**SAOUHSC_01858, tRNA-binding domain-containing protein, Staphylococcus aureus**

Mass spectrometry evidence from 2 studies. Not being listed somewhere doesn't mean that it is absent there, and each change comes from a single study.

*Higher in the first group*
* monensin-resistant mutant 3 vs susceptible parent strain, in Staphylococcus aureus USA300 JE2 strains grown in Mueller-Hinton broth: 1.5x (n=2)

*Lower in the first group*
* A549 cell infection environment vs TSB medium, in ciprofloxacin-resistant Staphylococcus aureus (strain NCTC 8325 background): 2.9x (n=3)
* A549 cell infection environment vs TSB medium, in ciprofloxacin-sensitive Staphylococcus aureus (strain NCTC 8325 background): 1.6x (n=3)